Title: Rhodotorula toruloides RHTO_01677 – Memo-related protein [M7WM84]

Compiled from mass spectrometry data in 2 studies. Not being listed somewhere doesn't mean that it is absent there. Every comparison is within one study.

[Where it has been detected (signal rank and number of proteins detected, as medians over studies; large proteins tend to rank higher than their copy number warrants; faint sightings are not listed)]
cultured cells  no. 1900 of 3100 (1 study)

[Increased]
Rhodotorula toruloides CBS 14 cells grown in batch bioreactor cultures under nitrogen limitation; xylose vs glucose as sole carbon source: 1.5× (n=3)
Rhodotorula toruloides cells grown on xylose in batch bioreactors; 120 h stationary phase vs 48 h exponential phase: 1.8× (n=3)
Rhodotorula toruloides cells grown on xylose in batch bioreactors; 168 h late stationary phase vs 48 h exponential phase: 1.8× (n=3)